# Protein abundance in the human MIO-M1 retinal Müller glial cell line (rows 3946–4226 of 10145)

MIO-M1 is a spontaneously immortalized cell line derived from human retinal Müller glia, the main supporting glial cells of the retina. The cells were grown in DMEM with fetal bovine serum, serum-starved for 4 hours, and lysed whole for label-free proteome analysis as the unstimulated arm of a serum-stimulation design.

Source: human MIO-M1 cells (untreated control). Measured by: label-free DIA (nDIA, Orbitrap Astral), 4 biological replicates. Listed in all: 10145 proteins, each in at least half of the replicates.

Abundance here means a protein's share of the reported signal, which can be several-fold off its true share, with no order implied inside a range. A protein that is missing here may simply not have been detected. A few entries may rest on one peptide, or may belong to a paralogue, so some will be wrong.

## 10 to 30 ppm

| Gene | Protein name |
| --- | --- |
| AASS | Alpha-aminoadipic semialdehyde synthase, mitochondrial |
| ABCB10 | ATP-binding cassette sub-family B member 10, mitochondrial |
| ABCB7 | Iron-sulfur clusters transporter ABCB7, mitochondrial |
| ABCC4 | ATP-binding cassette sub-family C member 4 |
| ABRAXAS2 | BRISC complex subunit Abraxas 2 |
| ACSS3 | Acyl-CoA synthetase short-chain family member 3, mitochondrial |
| ADAM9 | Disintegrin and metalloproteinase domain-containing protein 9 |
| ADNP | Activity-dependent neuroprotector homeobox protein |
| AFG2B | ATPase family gene 2 protein homolog B |
| AGO2 | Protein argonaute-2 |
| AKAP17A | A-kinase anchor protein 17A |
| ALDH1B1 | Aldehyde dehydrogenase X, mitochondrial |
| ANAPC4 | Anaphase-promoting complex subunit 4 |
| ARAP1 | Arf-GAP with Rho-GAP domain, ANK repeat and PH domain-containing protein 1 |
| ARFGAP3 | ADP-ribosylation factor GTPase-activating protein 3 |
| ARGLU1 | Arginine and glutamate-rich protein 1 |
| ARHGDIB | Rho GDP-dissociation inhibitor 2 |
| ARHGEF18 | Rho guanine nucleotide exchange factor 18 |
| ARHGEF7 | Rho guanine nucleotide exchange factor 7 |
| ARLN | Sarcoplasmic/endoplasmic reticulum calcium ATPase regulator ARLN |
| ASDURF | ASNSD1 upstream open reading frame protein |
| ASMTL | Probable bifunctional dTTP/UTP pyrophosphatase/methyltransferase protein |
| ATL2 | Atlastin-2 |
| ATM | Serine-protein kinase ATM |
| ATP5IF1 | ATPase inhibitor, mitochondrial |
| B3GAT3 | Galactosylgalactosylxylosylprotein 3-beta-glucuronosyltransferase 3 |
| BABAM1 | BRISC and BRCA1-A complex member 1 |
| BAD | Bcl2-associated agonist of cell death |
| BCAM | Basal cell adhesion molecule |
| BET1L | BET1-like protein |
| BICD1 | Protein bicaudal D homolog 1 |
| BORCS5 | BLOC-1-related complex subunit 5 |
| BPTF | Nucleosome-remodeling factor subunit BPTF |
| BSDC1 | BSD domain-containing protein 1 |
| BUD23 | 18S rRNA (guanine-N(7))-methyltransferase |
| C4BPA | C4b-binding protein alpha chain |
| CACNA2D1 | Voltage-dependent calcium channel subunit alpha-2/delta-1 |
| CADM1 | Cell adhesion molecule 1 |
| CAMSAP2 | Calmodulin-regulated spectrin-associated protein 2 |
| CASP8 | Caspase-8 |
| CCDC25 | Coiled-coil domain-containing protein 25 |
| CEP43 | Centrosomal protein 43 |
| CFAP91 | Cilia- and flagella-associated protein 91 |
| CHEK1 | Serine/threonine-protein kinase Chk1 |
| CLP1 | Polyribonucleotide 5'-hydroxyl-kinase Clp1 |
| CMC1 | COX assembly mitochondrial protein homolog |
| CNBP | CCHC-type zinc finger nucleic acid binding protein |
| CNRIP1 | CB1 cannabinoid receptor-interacting protein 1 |
| COA6 | Cytochrome c oxidase assembly factor 6 homolog |
| COG2 | Conserved oligomeric Golgi complex subunit 2 |
| COG5 | Conserved oligomeric Golgi complex subunit 5 |
| COL15A1 | Collagen alpha-1(XV) chain |
| COL18A1 | Collagen alpha-1(XVIII) chain |
| COPRS | Coordinator of PRMT5 and differentiation stimulator |
| CREBBP | CREB-binding protein |
| CRLF3 | Cytokine receptor-like factor 3 |
| CROCC | Rootletin |
| CRYBG3 | Very large A-kinase anchor protein |
| CSNK1D | Casein kinase I isoform delta |
| CUL7 | Cullin-7 |
| CUX1 | Homeobox protein cut-like 1 |
| CYSTM1 | Cysteine-rich and transmembrane domain-containing protein 1 |
| DDX52 | Probable ATP-dependent RNA helicase DDX52 |
| DGUOK | Deoxyguanosine kinase, mitochondrial |
| DHRS1 | Dehydrogenase/reductase SDR family member 1 |
| DHRS7B | Dehydrogenase/reductase SDR family member 7B |
| DNAJB12 | DnaJ homolog subfamily B member 12 |
| DNAJB2 | DnaJ homolog subfamily B member 2 |
| DOCK5 | Dedicator of cytokinesis protein 5 |
| DOP1B | Protein DOP1B |
| DPAGT1 | UDP-N-acetylglucosamine--dolichyl-phosphate N-acetylglucosaminephosphotransferase |
| DPYSL4 | Dihydropyrimidinase-related protein 4 |
| ECE1 | Endothelin-converting enzyme 1 |
| ELOVL1 | Very long chain fatty acid elongase 1 |
| EMC4 | ER membrane protein complex subunit 4 |
| EMILIN1 | EMILIN-1 |
| EPHA7 | Ephrin type-A receptor 7 |
| ERAL1 | GTPase Era, mitochondrial |
| ERCC3 | General transcription and DNA repair factor IIH helicase/translocase subunit XPB |
| EXOC6 | Exocyst complex component 6 |
| F11R | Junctional adhesion molecule A |
| FADD | FAS-associated death domain protein |
| FAM136A | Protein FAM136A |
| FAM234A | Protein FAM234A |
| FBXO7 | F-box only protein 7 |
| FMC1 | Protein FMC1 homolog |
| FYTTD1 | UAP56-interacting factor |
| GALK2 | N-acetylgalactosamine kinase |
| GHDC | GH3 domain-containing protein |
| GINS1 | DNA replication complex GINS protein PSF1 |
| GINS2 | DNA replication complex GINS protein PSF2 |
| GINS4 | DNA replication complex GINS protein SLD5 |
| GPAT4 | Glycerol-3-phosphate acyltransferase 4 |
| GPATCH11 | G patch domain-containing protein 11 |
| GRK2 | Beta-adrenergic receptor kinase 1 |
| GTF3C3 | General transcription factor 3C polypeptide 3 |
| H3C15 | Histone H3.2 |
| HEMK2 | Methyltransferase HEMK2 |
| HMCES | Abasic site processing protein HMCES |
| HS2ST1 | Heparan sulfate 2-O-sulfotransferase 1 |
| HS3ST3B1 | Heparan sulfate glucosamine 3-O-sulfotransferase 3B1 |
| HSPB2 | Heat shock protein beta-2 |
| HSPB8 | Heat shock protein beta-8 |
| HTATIP2 | Protein HTATIP2 |
| IKBKG | NF-kappa-B essential modulator |
| IMPACT | Protein IMPACT |
| IQGAP3 | Ras GTPase-activating-like protein IQGAP3 |
| ITGA4 | Integrin alpha-4 |
| ITPRIP | Inositol 1,4,5-trisphosphate receptor-interacting protein |
| KIF13A | Kinesin-like protein KIF13A |
| KIF22 | Kinesin-like protein KIF22 |
| KIF3A | Kinesin-like protein KIF3A |
| KIFAP3 | Kinesin-associated protein 3 |
| LIN7C | Protein lin-7 homolog C |
| LRRC15 | Leucine-rich repeat-containing protein 15 |
| LRRC17 | Leucine-rich repeat-containing protein 17 |
| LRRC20 | Leucine-rich repeat-containing protein 20 |
| LYPLAL1 | Lysophospholipase-like protein 1 |
| MAEA | E3 ubiquitin-protein transferase MAEA |
| MALT1 | Mucosa-associated lymphoid tissue lymphoma translocation protein 1 |
| MANBA | Beta-mannosidase |
| MAP2K4 | Dual specificity mitogen-activated protein kinase kinase 4 |
| MAPKAPK2 | MAP kinase-activated protein kinase 2 |
| MAPKAPK3 | MAP kinase-activated protein kinase 3 |
| MEAF6 | Chromatin modification-related protein MEAF6 |
| MGAT1 | Alpha-1,3-mannosyl-glycoprotein 2-beta-N-acetylglucosaminyltransferase |
| MGME1 | Mitochondrial genome maintenance exonuclease 1 |
| MGMT | Methylated-DNA--protein-cysteine methyltransferase |
| MIPEP | Mitochondrial intermediate peptidase |
| MOB2 | MOB kinase activator 2 |
| MORC2 | ATPase MORC2 |
| MORF4L1 | Mortality factor 4-like protein 1 |
| MRPL54 | Large ribosomal subunit protein mL54 |
| MRPS18A | Large ribosomal subunit protein mL66 |
| MRPS18B | Small ribosomal subunit protein mS40 |
| MRPS26 | Small ribosomal subunit protein mS26 |
| MRPS35 | Small ribosomal subunit protein mS35 |
| MRPS5 | Small ribosomal subunit protein uS5m |
| MSH3 | DNA mismatch repair protein Msh3 |
| MSRA | Mitochondrial peptide methionine sulfoxide reductase |
| MT-CO1 | Cytochrome c oxidase subunit 1 |
| MT-ND3 | NADH-ubiquinone oxidoreductase chain 3 |
| MTA1 | Metastasis-associated protein MTA1 |
| MYCBP2 | E3 ubiquitin-protein ligase MYCBP2 |
| MYH11 | Myosin-11 |
| MYO1B | Unconventional myosin-Ib |
| NAA20 | N-alpha-acetyltransferase 20 |
| NACC1 | Nucleus accumbens-associated protein 1 |
| NAGA | Alpha-N-acetylgalactosaminidase |
| NARS2 | Asparaginyl-tRNA synthetase |
| NCAM1 | Neural cell adhesion molecule 1 |
| NCK2 | Cytoplasmic protein NCK2 |
| NECAP1 | Adaptin ear-binding coat-associated protein 1 |
| NEDD4 | E3 ubiquitin-protein ligase NEDD4 |
| NEXN | Nexilin |
| NF2 | Merlin |
| NFKB1 | Nuclear factor NF-kappa-B p105 subunit |
| NFKB2 | Nuclear factor NF-kappa-B p100 subunit |
| NME2P1 | Putative nucleoside diphosphate kinase |
| NOTCH4 | Neurogenic locus notch homolog protein 4 |
| NR3C1 | Glucocorticoid receptor |
| NRP1 | Neuropilin-1 |
| NT5C3A | Cytosolic 5'-nucleotidase 3A |
| NUDT10 | Diphosphoinositol polyphosphate phosphohydrolase 3-alpha |
| OGDHL | 2-oxoglutarate dehydrogenase-like, mitochondrial |
| ORC4 | Origin recognition complex subunit 4 |
| OSBP2 | Oxysterol-binding protein 2 |
| OSBPL1A | Oxysterol-binding protein-related protein 1 |
| OXR1 | Oxidation resistance protein 1 |
| P3H2 | Prolyl 3-hydroxylase 2 |
| PARP14 | Protein mono-ADP-ribosyltransferase PARP14 |
| PCDHGA11 | Protocadherin gamma-A11 |
| PDHX | Pyruvate dehydrogenase protein X component, mitochondrial |
| PHKG2 | Phosphorylase b kinase gamma catalytic chain, liver/testis isoform |
| PIEZO1 | Piezo-type mechanosensitive ion channel component 1 |
| PIK3R1 | Phosphatidylinositol 3-kinase regulatory subunit alpha |
| PIPOX | Peroxisomal sarcosine oxidase |
| PLEKHA5 | Pleckstrin homology domain-containing family A member 5 |
| PMF1 | Polyamine-modulated factor 1 |
| PMS2 | Mismatch repair endonuclease PMS2 |
| POLD3 | DNA polymerase delta subunit 3 |
| POMP | Proteasome maturation protein |
| PPP1R2 | Protein phosphatase inhibitor 2 |
| PPP2R1B | Serine/threonine-protein phosphatase 2A 65 kDa regulatory subunit A beta isoform |
| PPP6R1 | Serine/threonine-protein phosphatase 6 regulatory subunit 1 |
| PRAMEF19 | PRAME family member 19 |
| PRKAR1B | cAMP-dependent protein kinase type I-beta regulatory subunit |
| PRKCD | Protein kinase C delta type |
| PRKCI | Protein kinase C iota type |
| PRMT3 | Protein arginine N-methyltransferase 3 |
| PTDSS2 | Phosphatidylserine synthase 2 |
| PTP4A2 | Protein tyrosine phosphatase type IVA 2 |
| PTPN9 | Tyrosine-protein phosphatase non-receptor type 9 |
| PTPRG | Receptor-type tyrosine-protein phosphatase gamma |
| RABL3 | Rab-like protein 3 |
| RBM22 | Pre-mRNA-splicing factor RBM22 |
| RCL1 | RNA 3'-terminal phosphate cyclase-like protein |
| RING1 | E3 ubiquitin-protein ligase RING1 |
| RRAGC | Ras-related GTP-binding protein C |
| RUNX1 | Runt-related transcription factor 1 |
| RWDD4 | RWD domain-containing protein 4 |
| RXRB | Retinoic acid receptor RXR-beta |
| SBNO2 | Protein strawberry notch homolog 2 |
| SCAF11 | Protein SCAF11 |
| SHCBP1 | SHC SH2 domain-binding protein 1 |
| SIN3A | Paired amphipathic helix protein Sin3a |
| SLC1A3 | Excitatory amino acid transporter 1 |
| SLC25A23 | Mitochondrial adenyl nucleotide antiporter SLC25A23 |
| SLC35F6 | Solute carrier family 35 member F6 |
| SLC39A10 | Zinc transporter ZIP10 |
| SLC43A3 | Equilibrative nucleobase transporter 1 |
| SLC4A1AP | Kanadaptin |
| SLC7A1 | High affinity cationic amino acid transporter 1 |
| SMAD2 | Mothers against decapentaplegic homolog 2 |
| SMG1 | Serine/threonine-protein kinase SMG1 |
| SNX15 | Sorting nexin-15 |
| SPAG5 | Sperm-associated antigen 5 |
| SPG21 | Maspardin |
| SPOUT1 | 28S rRNA (uridine-N(3))-methyltransferase |
| SPTY2D1 | Protein SPT2 homolog |
| SRP19 | Signal recognition particle 19 kDa protein |
| SRPK1 | SRSF protein kinase 1 |
| STAG1 | Cohesin subunit SA-1 |
| STAT5A | Signal transducer and activator of transcription 5A |
| STAU2 | Double-stranded RNA-binding protein Staufen homolog 2 |
| STX10 | Syntaxin-10 |
| STX16 | Syntaxin-16 |
| STX8 | Syntaxin-8 |
| SUZ12 | Polycomb protein SUZ12 |
| SYNJ1 | Synaptojanin-1 |
| TACC3 | Transforming acidic coiled-coil-containing protein 3 |
| TARS2 | Threonine--tRNA ligase, mitochondrial |
| TBC1D1 | TBC1 domain family member 1 |
| TBC1D2 | TBC1 domain family member 2A |
| TENM3 | Teneurin-3 |
| THADA | tRNA (32-2'-O)-methyltransferase regulator THADA |
| THBS2 | Thrombospondin-2 |
| TIMM17B | Mitochondrial import inner membrane translocase subunit Tim17-B |
| TIMP1 | Metalloproteinase inhibitor 1 |
| TK2 | Thymidine kinase 2, mitochondrial |
| TMUB1 | Transmembrane and ubiquitin-like domain-containing protein 1 |
| TOE1 | Target of EGR1 protein 1 |
| TOMM5 | Mitochondrial import receptor subunit TOM5 homolog |
| TOX4 | TOX high mobility group box family member 4 |
| TPBG | Trophoblast glycoprotein |
| TRIM3 | Tripartite motif-containing protein 3 |
| TRIM56 | E3 ubiquitin-protein ligase TRIM56 |
| TRMT2A | tRNA (uracil-5-)-methyltransferase homolog A |
| TRMT5 | tRNA (guanine(37)-N(1))-methyltransferase |
| TWSG1 | Twisted gastrulation protein homolog 1 |
| UBA7 | Ubiquitin-like modifier-activating enzyme 7 |
| UBE2D1 | Ubiquitin-conjugating enzyme E2 D1 |
| UBE2S | Ubiquitin-conjugating enzyme E2 S |
| UBP1 | Upstream-binding protein 1 |
| UBR1 | E3 ubiquitin-protein ligase UBR1 |
| UBR5 | E3 ubiquitin-protein ligase UBR5 |
| VANGL1 | Vang-like protein 1 |
| VPS13A | Intermembrane lipid transfer protein VPS13A |
| VPS26C | Vacuolar protein sorting-associated protein 26C |
| VPS36 | Vacuolar protein-sorting-associated protein 36 |
| VPS39 | Vam6/Vps39-like protein |
| VPS53 | Vacuolar protein sorting-associated protein 53 homolog |
| WARS2 | Tryptophan--tRNA ligase, mitochondrial |
| WDR13 | WD repeat-containing protein 13 |
| WDR48 | WD repeat-containing protein 48 |
| WDR55 | WD repeat-containing protein 55 |
| WIZ | Protein Wiz |
| WTAP | Pre-mRNA-splicing regulator WTAP |
| WWP1 | NEDD4-like E3 ubiquitin-protein ligase WWP1 |
| XAB2 | Pre-mRNA-splicing factor SYF1 |
| XPC | DNA repair protein complementing XP-C cells |
| XXYLT1 | Xyloside xylosyltransferase 1 |
| YEATS4 | YEATS domain-containing protein 4 |
| YRDC | Threonylcarbamoyl-AMP synthase |
| YTHDF1 | YTH domain-containing family protein 1 |
| ZC3HC1 | Zinc finger C3HC-type protein 1 |
| ZDHHC13 | Palmitoyltransferase ZDHHC13 |
| ZMYND8 | MYND-type zinc finger-containing chromatin reader ZMYND8 |
| ZNF598 | E3 ubiquitin-protein ligase ZNF598 |
| ZNF622 | Cytoplasmic 60S subunit biogenesis factor ZNF622 |
| ZNF706 | Zinc finger protein 706 |